**VIT_04s0044g01620 – RING-type E3 ubiquitin transferase in Vitis vinifera**

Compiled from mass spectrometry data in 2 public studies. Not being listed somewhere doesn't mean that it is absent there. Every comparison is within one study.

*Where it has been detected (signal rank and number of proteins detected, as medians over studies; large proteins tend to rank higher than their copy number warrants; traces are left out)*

- leaf petiole (Vitis vinifera with Grapevine red blotch virus) | #2500 of 4000 (1 study)

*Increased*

- berry mesocarp of Niagara Rosada grapevine; veraison vs pre-veraison: 11x (n=3)
- berry mesocarp of Niagara Rosada grapevine; post-veraison vs pre-veraison: 20x (n=3)
- berry mesocarp of Niagara Rosada grapevine; post-veraison vs veraison: 1.8x (n=3)